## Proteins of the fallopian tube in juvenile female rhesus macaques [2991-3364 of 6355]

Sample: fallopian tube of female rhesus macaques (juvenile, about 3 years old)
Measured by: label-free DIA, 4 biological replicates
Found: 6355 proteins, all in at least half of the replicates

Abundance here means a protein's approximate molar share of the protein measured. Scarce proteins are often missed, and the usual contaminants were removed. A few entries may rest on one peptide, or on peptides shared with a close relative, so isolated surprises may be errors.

Midkine (MDK): 12 ppm; Carboxylic ester hydrolase (CES1): 12 ppm; A0A1D5R428: 12 ppm, found in 3 of 4; U3 small nucleolar RNA-interacting protein 2 (RRP9): 12 ppm, found in 3 of 4; FRAS1-related extracellular matrix protein 2 (EGK_09255): 12 ppm; Metastasis associated 1 family member 2 (MTA2): 12 ppm; F6TG20: 12 ppm, found in 3 of 4; A0A1D5QCH9: 12 ppm; Small ribosomal subunit protein uS11m (MRPS11): 12 ppm; Cullin 1 (CUL1): 12 ppm.
SEC24 homolog A, COPII coat complex component (SEC24A): 12 ppm, found in 3 of 4; F6SEH5: 12 ppm; Protein GOLM2 (EGK_17440): 12 ppm; F6Q3E3: 12 ppm; long-chain-fatty-acid--CoA ligase (ACSL3): 12 ppm, found in 3 of 4; Cytochrome c oxidase assembly protein COX16 homolog, mitochondrial (COX16): 12 ppm; DNA mismatch repair protein (MSH6): 12 ppm; Syndecan (SDC4): 12 ppm; Carbonic anhydrase (CA3): 12 ppm, found in 3 of 4; GON7 subunit of KEOPS complex (GON7): 12 ppm.
Complement C1s (C1S): 12 ppm; Retinoblastoma-binding protein 5 (RBBP5): 12 ppm; DnaJ homolog subfamily C member 9 (DNAJC9): 12 ppm; Nucleolar RNA helicase 2 (KIFBP): 12 ppm, found in 3 of 4; A0A1D5R645: 12 ppm; Pyridine nucleotide-disulfide oxidoreductase domain-containing protein 2 (EGK_19960): 12 ppm, found in 3 of 4; Cytoplasmic protein (NCK2): 12 ppm; Fatty acid binding protein 3 (FABP3): 12 ppm, found in 3 of 4; Leucine rich alpha-2-glycoprotein 1 (LRG1): 12 ppm; Protein prune homolog 2 (EGK_07800): 12 ppm.
U4/U6 small nuclear ribonucleoprotein Prp3 (PRPF3): 12 ppm; Acireductone dioxygenase (ADI1): 12 ppm; Cullin-4B (EGK_20888): 12 ppm; F6T381: 12 ppm; A0A1D5QTY4: 12 ppm, found in 2 of 4; ADP ribosylation factor interacting protein 1 (ARFIP1): 12 ppm; Sugar phosphate phosphatase (ARMT1): 12 ppm; RNA binding protein fox-1 homolog 2 (RBFOX2): 12 ppm; Small ribosomal subunit protein mS40 (EGK_14674): 12 ppm, found in 3 of 4; A0A1D5QTJ7: 12 ppm.
Beta-1-syntrophin (SNTB1): 12 ppm; Regucalcin (RGN): 12 ppm; Histone H2B (EGK_14568): 12 ppm, found in 2 of 4; A0A1D5RKM7: 12 ppm, found in 2 of 4; Cadherin-2 (CDH2): 12 ppm; Thyroid hormone receptor interactor 10 (TRIP10): 12 ppm; Choline dehydrogenase (CHDH): 12 ppm; RAB22A, member RAS onco family (RAB22A): 12 ppm; Myelin expression factor 2 (MYEF2): 12 ppm, found in 3 of 4; G-rich sequence factor 1 (GRSF1): 12 ppm.
Phosphatidylinositol 3-kinase regulatory subunit alpha (PIK3R1): 12 ppm; CAAX prenyl protease (ZMPSTE24): 12 ppm; A0A1D5QNU0: 12 ppm; Polyadenylate-binding protein 5 (PABPC5): 12 ppm; EMILIN-2 (EMILIN2): 12 ppm; RWD domain containing 4 (RWDD4): 12 ppm; Nuclear factor NF-kappa-B p105 subunit (NFKB1): 12 ppm; Rho guanine nucleotide exchange factor 2 (ARHGEF2): 12 ppm; Protein phosphatase 1 regulatory inhibitor subunit 2 (PPP1R2): 12 ppm, found in 3 of 4; A0A1D5QAG2: 12 ppm.
Inter-alpha-trypsin inhibitor heavy chain H1 (ITIH1): 12 ppm; Secretory carrier-associated membrane protein (EGK_17680): 12 ppm; Neural cell adhesion molecule L1-like protein (CHL1): 12 ppm; A0A1D5R907: 12 ppm; Parafibromin (CDC73): 12 ppm; A0A1D5QUU4: 12 ppm; Polymerase delta-interacting protein 3 (POLDIP3): 12 ppm; Cathepsin Z (CTSZ): 12 ppm; small monomeric GTPase (RAB8B): 12 ppm; THO complex subunit 2 (THOC2): 12 ppm.
RANBP2-type and C3HC4-type zinc finger containing 1 (RBCK1): 12 ppm, found in 3 of 4; Superkiller complex protein 8 (SKIC8): 12 ppm; CD34 molecule (CD34): 12 ppm; Zinc finger protein 22 (ZNF22): 12 ppm; Plexin-B2 (PLXNB2): 12 ppm; Fibroblast growth factor (FGF2): 12 ppm; A0A1D5R0L4: 12 ppm; Nucleoporin 205 (NUP205): 12 ppm; COMM domain containing 2 (COMMD2): 12 ppm; Endophilin-B1 (SH3GLB1): 12 ppm.
2',5'-phosphodiesterase 12 (PDE12): 12 ppm; E3 ubiquitin-protein ligase MARCHF5 (MARCHF5): 12 ppm, found in 3 of 4; Prefoldin subunit 4 (PFDN4): 12 ppm; Beta-hexosaminidase (HEXA): 12 ppm; Nuclear pore complex protein Nup85 (NUP85): 12 ppm, found in 3 of 4; Cytochrome c oxidase assembly factor 5 (C2orf64): 12 ppm; F6SXG0: 12 ppm, found in 3 of 4; Mitochondrial ribosomal protein S28 (MRPS28): 12 ppm; Endosialin (CD248): 12 ppm, found in 3 of 4; Dynein axonemal heavy chain 5 (DNAH5): 12 ppm, found in 3 of 4.
Alpha-1-syntrophin (EGK_02501): 12 ppm; MMS19 nucleotide excision repair protein (MMS19): 11 ppm, found in 3 of 4; A-kinase anchor protein 1, mitochondrial (AKAP1): 11 ppm; F7H802: 11 ppm; Cyclin-dependent kinase 9 (CDK9): 11 ppm; Striatin-3 (STRN3): 11 ppm; Syntaxin-binding protein 6 (STXBP6): 11 ppm, found in 3 of 4; Nuclear inhibitor of protein phosphatase 1 (PPP1R8): 11 ppm, found in 3 of 4; A0A1D5QDZ5: 11 ppm, found in 3 of 4; Elongation factor Ts, mitochondrial (TSFM): 11 ppm.
A0A1D5RAA7: 11 ppm; Adipose-secreted signaling protein (ADISSP): 11 ppm, found in 3 of 4; Polypeptide N-acetylgalactosaminyltransferase (GALNT3): 11 ppm; A0A1D5RAI3: 11 ppm; Mitochondrial fission factor (MFF): 11 ppm; A0A1D5QJU5: 11 ppm; Coiled-coil-helix-coiled-coil-helix domain containing 6 (CHCHD6): 11 ppm; Syntaxin-2 (STX2): 11 ppm; Synaptosomal-associated protein 29 (SNAP29): 11 ppm; Cytoplasmic linker associated protein 1 (CLASP1): 11 ppm, found in 3 of 4.
Dedicator of cytokinesis 1 (DOCK1): 11 ppm; A0A1D5QRP8: 11 ppm, found in 3 of 4; H9FWB0: 11 ppm, found in 3 of 4; NPC intracellular cholesterol transporter 1 (NPC1): 11 ppm; Golgi resident protein GCP60 (ACBD3): 11 ppm, found in 3 of 4; Ras-related protein Rab-4 (RAB4A): 11 ppm; F6WB73: 11 ppm; Pogo transposable element with ZNF domain (POGZ): 11 ppm; Succinate dehydrogenase complex assembly factor 4 (SMAP1): 11 ppm; Large ribosomal subunit protein mL37 (MRPL37): 11 ppm.
F7HUG4: 11 ppm, found in 2 of 4; Engulfment and cell motility 1 (ELMO1): 11 ppm; Malic enzyme (ME3): 11 ppm; Ragulator complex protein LAMTOR1 (LAMTOR1): 11 ppm; A0A1D5RCH0: 11 ppm; F6S235: 11 ppm; Zinc finger protein ZPR1 (ZPR1): 11 ppm; WD repeat-containing protein 44 (WDR44): 11 ppm; Carnitine O-palmitoyltransferase 1, liver isoform (CPT1A): 11 ppm; Gamma-soluble NSF attachment protein (EGK_09520): 11 ppm.
Guided entry of tail-anchored proteins factor 1 (GET1): 11 ppm, found in 3 of 4; Ephrin type-B receptor 1 (EPHB1): 11 ppm; Ia antigen-associated invariant chain (CD74): 11 ppm; E3 ubiquitin-protein ligase (EGK_11359): 11 ppm, found in 3 of 4; EEF1A lysine methyltransferase 1 (EEF1AKMT1): 11 ppm, found in 3 of 4; Iron-sulfur clusters transporter ABCB7, mitochondrial (ABCB7): 11 ppm; Dual specificity tyrosine-phosphorylation-regulated kinase 1A (DYRK1A): 11 ppm, found in 3 of 4; AT-rich interaction domain 1B (ARID1B): 11 ppm; Arachidonate--CoA ligase (SLC27A1): 11 ppm, found in 3 of 4; Plakophilin 3 (PKP3): 11 ppm, found in 3 of 4.
A0A1D5Q341: 11 ppm, found in 3 of 4; A0A1D5R5B2: 11 ppm; E3 ubiquitin-protein ligase ARIH1 (ARIH1): 11 ppm; WD repeat-containing protein 48 (WDR48): 11 ppm, found in 3 of 4; TBC1 domain family member 15 (TBC1D15): 11 ppm; Tensin 3 (TNS3): 11 ppm; Hepatoma-derived growth factor-related protein 2 (HDGFL2): 11 ppm; NAD(P)H dehydrogenase [quinone] 1 (NQO1): 11 ppm; ADAMTS like 4 (ADAMTSL4): 11 ppm; Integrator complex subunit 3 (EGK_01337): 11 ppm, found in 3 of 4.
Protein max (MAX): 11 ppm, found in 3 of 4; Nucleolar complex protein 3 homolog (NOC3L): 11 ppm, found in 3 of 4; Cap-specific mRNA (nucleoside-2'-O-)-methyltransferase 1 (CMTR1): 11 ppm; Striatin-4 (STRN4): 11 ppm; BIG2 domain-containing protein (EGK_11403): 11 ppm, found in 3 of 4; Hypoxia-inducible factor 1-alpha inhibitor (HIF1AN): 11 ppm, found in 3 of 4; Epiplakin (EGK_19348): 11 ppm, found in 3 of 4; Hexose-6-phosphate dehydrogenase/glucose 1-dehydrogenase (H6PD): 11 ppm; choline-phosphate cytidylyltransferase (PCYT1A): 11 ppm; Zinc finger CCCH domain-containing protein 14 (ZC3H14): 11 ppm.
Adhesion G protein-coupled receptor A2 (ADGRA2): 11 ppm; NBAS subunit of NRZ tethering complex (NBAS): 11 ppm; 2-methoxy-6-polyprenyl-1,4-benzoquinol methylase, mitochondrial (COQ5): 11 ppm; GC-rich promoter binding protein 1 like 1 (GPBP1L1): 11 ppm; V-type proton ATPase subunit C (ATP6V1C1): 11 ppm, found in 3 of 4; Outer dynein arm docking complex subunit 3 (ODAD3): 11 ppm, found in 3 of 4; Dynein axonemal assembly factor 10 (DNAAF10): 11 ppm, found in 3 of 4; Protein Hikeshi (HIKESHI): 11 ppm; A0A1D5Q7G4: 11 ppm; BRISC and BRCA1-A complex member 2 (BABAM2): 11 ppm.
A0A1D5QB24: 11 ppm; BICD cargo adaptor 1 (BICD1): 11 ppm, found in 3 of 4; F7ASE5: 11 ppm, found in 3 of 4; F7AGC5: 11 ppm; Dipeptidyl peptidase 1 (CTSC): 11 ppm, found in 3 of 4; A0A1D5Q629: 11 ppm; A0A1D5QUX5: 11 ppm, found in 3 of 4; Exocyst complex component 8 (EXOC8): 11 ppm, found in 3 of 4; Syntaxin-4 (STX4): 11 ppm; Protein S100-A16 (S100A16): 11 ppm, found in 3 of 4.
glutaminase (GLS): 11 ppm; NFU1 iron-sulfur cluster scaffold homolog, mitochondrial (NFU1): 11 ppm; Sin3 histone deacetylase corepressor complex component SDS3 (EGK_04243): 11 ppm; Erbin (ERBIN): 11 ppm; F7HN41: 11 ppm; Cyclin-G-associated kinase (GAK): 11 ppm; A0A1D5RK01: 11 ppm; LLGL scribble cell polarity complex component 1 (LLGL1): 11 ppm; Deoxyguanosine kinase (DGUOK): 11 ppm; Superkiller complex protein 2 (SKIC2): 11 ppm.
Zinc finger CCCH domain-containing protein 11A (ZC3H11A): 11 ppm; A0A1D5QUE3: 11 ppm; ArfGAP with SH3 domain, ankyrin repeat and PH domain 2 (ASAP2): 11 ppm; Small ribosomal subunit protein bS16m (EGK_19734): 11 ppm, found in 3 of 4; F6VD19: 11 ppm, found in 3 of 4; A0A1D5REH6: 11 ppm; Signal recognition particle 72 (SRP72): 11 ppm; GTP cyclohydrolase 1 feedback regulatory protein (GCHFR): 11 ppm, found in 3 of 4; Translation initiation factor eIF2B subunit delta (EIF2B4): 11 ppm; Protein FAM162A (FAM162A): 11 ppm, found in 3 of 4.
A0A1D5QQI5: 11 ppm; Serine/threonine-protein phosphatase 2A 56 kDa regulatory subunit (PPP2R5A): 11 ppm; Alpha-1,4 glucan phosphorylase (PYGL): 11 ppm; FLYWCH family member 2 (FLYWCH2): 11 ppm, found in 3 of 4; A0A1D5Q4D0: 11 ppm; Adenosine 5'-monophosphoramidase HINT3 (HINT3): 11 ppm; Arginyl-tRNA--protein transferase 1 (ATE1): 11 ppm; Antigen peptide transporter 2 (EGK_14763): 11 ppm; G7NEN3: 11 ppm, found in 3 of 4; Coagulation factor XII (F12): 11 ppm.
Arachidonate 15-lipoxygenase (ALOX15): 11 ppm; Dual specificity protein phosphatase 23 (DUSP23): 11 ppm; SH3 domain-containing kinase-binding protein 1 (SH3KBP1): 11 ppm; Protein O-GlcNAcase (OGA): 11 ppm; Zinc finger protein 638 (ZNF638): 11 ppm; Inter-alpha-trypsin inhibitor heavy chain 4 (ITIH4): 11 ppm; F7HQM6: 11 ppm, found in 3 of 4; F7HRG6: 11 ppm; F6SMR4: 11 ppm; Rho guanine nucleotide exchange factor 17 (ARHGEF17): 11 ppm.
HD domain containing 2 (HDDC2): 11 ppm; Long-chain-fatty-acid--CoA ligase (ACSL1): 11 ppm; Rab-like protein 3 (RABL3): 11 ppm, found in 3 of 4; Transportin-3 (TNPO3): 11 ppm, found in 3 of 4; Thrombospondin type-1 domain-containing protein 4 (THSD4): 11 ppm; N-alpha-acetyltransferase 16, NatA auxiliary subunit (NAA16): 11 ppm; ELK domain-containing protein (EGK_13950): 11 ppm, found in 3 of 4; Complement decay-accelerating factor (CD55): 11 ppm, found in 3 of 4; Calcyphosine like (CAPSL): 11 ppm, found in 2 of 4; A0A1D5QY08: 11 ppm.
F6SWU6: 11 ppm, found in 3 of 4; Nesprin-1 (EGK_15245): 11 ppm; Dihydropyrimidine dehydrogenase [NADP(+)] (DPYD): 11 ppm; SPHK1 interactor, AKAP domain containing (SPHKAP): 11 ppm, found in 2 of 4; A0A1D5Q4Y0: 11 ppm; Oxidation resistance protein 1 (OXR1): 11 ppm; PDS5 cohesin associated factor A (PDS5A): 11 ppm; DnaJ heat shock protein family (Hsp40) member C13 (DNAJC13): 11 ppm; Interferon-induced, double-stranded RNA-activated protein kinase (EIF2AK2): 11 ppm; A0A1D5QEF1: 11 ppm, found in 3 of 4.
MAGE family member D2 (MAGED2): 11 ppm, found in 3 of 4; Carboxylic ester hydrolase (EGK_12791): 11 ppm, found in 3 of 4; Ig-like domain-containing protein (A0A1D5QWN5): 11 ppm, found in 2 of 4; Cholinephosphotransferase 1 (CHPT1): 11 ppm, found in 3 of 4; F7CVX8: 11 ppm, found in 3 of 4; Nicotinate phosphoribosyltransferase (NAPRT): 11 ppm; Tetraspanin (CD82): 11 ppm, found in 3 of 4; Proline, glutamate and leucine rich protein 1 (PELP1): 11 ppm, found in 3 of 4; RNA helicase (MOV10): 11 ppm, found in 3 of 4; WD repeat-containing protein 35 (WDR35): 11 ppm, found in 3 of 4.
EI24 autophagy associated transmembrane protein (EI24): 11 ppm, found in 3 of 4; Queuine tRNA-ribosyltransferase catalytic subunit 1 (QTRT1): 11 ppm; A0A1D5Q547: 11 ppm; EF-hand calcium-binding domain-containing protein 6 (EGK_03129): 11 ppm, found in 3 of 4; ATP-binding cassette sub-family B member 6 (ATG9A): 10 ppm; REST corepressor 1 (RCOR1): 10 ppm; Acetyl-CoA acyltransferase 1 (ACAA1): 10 ppm; Signal recognition particle receptor subunit alpha (SRPRA): 10 ppm; LSM14A mRNA processing body assembly factor (LSM14A): 10 ppm, found in 3 of 4; Acyl-CoA dehydrogenase family member 11 (ACAD11): 10 ppm.
Regulator of microtubule dynamics protein 1 (RMDN1): 10 ppm; NCK associated protein 5 like (NCKAP5L): 10 ppm; Gamma-aminobutyric acid receptor-associated protein (LOC702827): 10 ppm; Replication factor C subunit 4 (RFC4): 10 ppm; Transmembrane 9 superfamily member (CHMP4A): 10 ppm; A0A1D5R4U3: 10 ppm; SWI/SNF related, matrix associated, actin dependent regulator of chromatin, subfamily d, member 1 (SMARCD1): 10 ppm, found in 3 of 4; Aldehyde dehydrogenase 1 family member A3 (ALDH1A3): 10 ppm, found in 3 of 4; Inactive hydroxysteroid dehydrogenase-like protein 1 (HSDL1): 10 ppm; Zinc finger RNA-binding protein (EGK_16402): 10 ppm.
ADP-ribose pyrophosphatase, mitochondrial (NUDT9): 10 ppm; Myosin-7 (LOC100428939): 10 ppm, found in 3 of 4; Calcium homeostasis endoplasmic reticulum protein (EGK_10277): 10 ppm; NEK6-subfamily protein kinase (NEK7): 10 ppm, found in 3 of 4; Outer dynein arm-docking complex subunit 4 (ODAD4): 10 ppm, found in 2 of 4; Sedoheptulokinase (SHPK): 10 ppm, found in 3 of 4; Schlafen family member 5 (SLFN5): 10 ppm; H9FVN2: 10 ppm; CDKN2A interacting protein (CDKN2AIP): 10 ppm; Nondiscriminating glutamyl-tRNA synthetase EARS2, mitochondrial (EARS2): 10 ppm.
Stabilizer of axonemal microtubules 2 (LOC718515): 10 ppm, found in 2 of 4; Collagen type VI alpha 6 chain (COL6A6): 10 ppm; Myeloid leukemia factor 2 (MLF2): 10 ppm, found in 2 of 4; Protein jagunal homolog 1 (JAGN1): 10 ppm, found in 3 of 4; ELMO domain containing 2 (ELMOD2): 10 ppm, found in 3 of 4; Iron-sulfur cluster assembly 1 homolog, mitochondrial (ISCA1): 10 ppm; PCI domain-containing protein 2 (PCID2): 10 ppm, found in 3 of 4; Adenylyltransferase and sulfurtransferase MOCS3 (MOCS3): 10 ppm; THO complex subunit 5 (THOC5): 10 ppm, found in 3 of 4; Contactin-1 (CNTN1): 10 ppm.
Dynactin subunit 4 (DCTN4): 10 ppm; 26S proteasome non-ATPase regulatory subunit 10 (PSMD10): 10 ppm; A0A1D5R9F9: 10 ppm; Large ribosomal subunit protein uL18m (MRPL18): 10 ppm; Transducin beta like 2 (TBL2): 10 ppm, found in 3 of 4; Alpha-aminoadipic semialdehyde synthase, mitochondrial (AASS): 10 ppm; Transcriptional repressor CTCF (CTCF): 10 ppm; A0A1D5R8T9: 10 ppm; Cation-dependent mannose-6-phosphate receptor (M6PR): 10 ppm, found in 3 of 4; Glutamine synthetase (GLUL): 10 ppm.
vitamin-K-epoxide reductase (warfarin-sensitive) (VKORC1L1): 10 ppm, found in 3 of 4; Niban 1/2/3 domain-containing protein (EGK_01855): 10 ppm; Ubiquitin protein ligase E3 component n-recognin 4 (UBR4): 10 ppm; Microfibril associated protein 1 (MFAP1): 10 ppm, found in 3 of 4; Mitochondrial import inner membrane translocase subunit TIM22 (TIMM22): 10 ppm, found in 3 of 4; SH3 domain-binding protein 5 (SH3BP5): 10 ppm; Epithelial discoidin domain-containing receptor 1 (DDR1): 10 ppm, found in 3 of 4; Translation initiation factor eIF2B subunit beta (EIF2B2): 10 ppm, found in 3 of 4; Tetratricopeptide repeat protein 1 (TTC1): 10 ppm, found in 3 of 4; Uncharacterized protein (EGK_19943): 10 ppm.
Biogenesis of lysosome-related organelles complex 1 subunit 3 (BLOC1S3): 10 ppm, found in 3 of 4; A0A1D5QIY2: 10 ppm; A0A1D5R1D9: 10 ppm; H9FPF5: 10 ppm; Calpain-5 (CAPN5): 10 ppm; Glycosylphosphatidylinositol anchor attachment 1 (GPAA1): 10 ppm, found in 3 of 4; Mitochondrial intermediate peptidase (MIPEP): 10 ppm, found in 3 of 4; Hormone-sensitive lipase (EGK_10683): 10 ppm; Unconventional myosin-Ib (MYO1B): 10 ppm; Exosome complex component RRP4 (EXOSC2): 10 ppm.
F7CDY6: 10 ppm; NADPH--cytochrome P450 reductase (POR): 10 ppm; A0A1D5QW16: 10 ppm, found in 3 of 4; Pre-mRNA-splicing factor 38B (PRPF38B): 10 ppm, found in 3 of 4; Transcriptional regulator ATRX (ATRX): 10 ppm, found in 3 of 4; cAMP-regulated phosphoprotein 19 (ARPP19): 10 ppm, found in 3 of 4; Coiled-coil domain-containing protein 93 (CCDC93): 10 ppm; Nucleolar GTP-binding protein 1 (EGK_19405): 10 ppm; Complement C3 (LOC714514): 10 ppm, found in 3 of 4; Large ribosomal subunit protein bL28m (MRPL28): 10 ppm.
Geranylgeranyl transferase type-1 subunit beta (PGGT1B): 10 ppm, found in 3 of 4; Nicotinamide-nucleotide adenylyltransferase (EGK_00211): 10 ppm; Apolipoprotein B-100 (APOB): 10 ppm, found in 3 of 4; Serine/threonine-protein kinase MRCK beta (CDC42BPB): 10 ppm; non-specific serine/threonine protein kinase (STK38): 10 ppm, found in 3 of 4; E2 ubiquitin-conjugating enzyme (UBE2E1): 10 ppm, found in 2 of 4; Rho-related BTB domain-containing protein 2 (RHOBTB2): 10 ppm, found in 3 of 4; Leucine-rich repeat-containing protein 40 (LRRC40): 10 ppm; Sorting nexin 29 (SNX29): 10 ppm, found in 3 of 4; Constitutive coactivator of peroxisome proliferator-activated receptor gamma (FAM120B): 10 ppm.
Serine/threonine-protein kinase 3 (STK3): 10 ppm; Vir like m6A methyltransferase associated (VIRMA): 10 ppm; Membrane-associated phosphatidylinositol transfer protein 1 isoform a (PITPNM1): 10 ppm, found in 3 of 4; Cyclin-dependent kinase inhibitor 1B (CDKN1B): 9.9 ppm; 7-dehydrocholesterol reductase (EGK_05886): 9.9 ppm; Plexin domain containing 2 (PLXDC2): 9.9 ppm; U4/U6.U5 tri-snRNP-associated 110 kDa protein (EGK_05987): 9.9 ppm; Copine-2 (EGK_12814): 9.9 ppm, found in 3 of 4; G7MIC8: 9.9 ppm, found in 3 of 4; Developmentally regulated GTP binding protein 1 (DRG1): 9.9 ppm.
Zinc finger CCCH domain-containing protein 15 (ZC3H15): 9.9 ppm, found in 3 of 4; Sodium-dependent phosphate transport protein 2B (SLC34A2): 9.9 ppm, found in 3 of 4; Exosome complex component 10 (EXOSC10): 9.9 ppm, found in 3 of 4; A0A1D5R416: 9.9 ppm; F6RD69: 9.8 ppm, found in 3 of 4; DNA damage-binding protein 2 (DDB2): 9.8 ppm; Cytochrome P450 family 20 subfamily A member 1 (CYP20A1): 9.8 ppm; Epidermal growth factor receptor pathway substrate 15 (EPS15): 9.8 ppm; ER membrane protein complex subunit 1 (EMC1): 9.8 ppm, found in 3 of 4; A0A1D5R054: 9.8 ppm.
FAD-dependent oxidoreductase domain-containing protein 1 (FOXRED1): 9.8 ppm, found in 3 of 4; Serine/threonine-protein kinase MARK2 (MARK2): 9.8 ppm; A0A1D5RIZ2: 9.8 ppm, found in 3 of 4; Ectonucleotide pyrophosphatase/phosphodiesterase family member 1 (ENPP1): 9.8 ppm; Mitochondrial outer membrane protein SLC25A46 (SLC25A46): 9.8 ppm, found in 3 of 4; Gem-associated protein 5 (GEMIN5): 9.8 ppm, found in 3 of 4; YTH domain-containing family protein (YTHDC1): 9.8 ppm, found in 3 of 4; Iron-sulfur cluster assembly 2 homolog, mitochondrial (EGK_18377): 9.7 ppm; Presequence protease, mitochondrial (PITRM1): 9.7 ppm; GA-binding protein alpha chain (GABPA): 9.7 ppm, found in 3 of 4.
Iron-sulfur cluster assembly enzyme ISCU (ISCU): 9.7 ppm; C-type mannose receptor 2 (MRC2): 9.7 ppm; DDB1- and CUL4-associated factor 1 (VPRBP): 9.7 ppm; Ribosomal RNA processing 1B (RRP1B): 9.7 ppm, found in 2 of 4.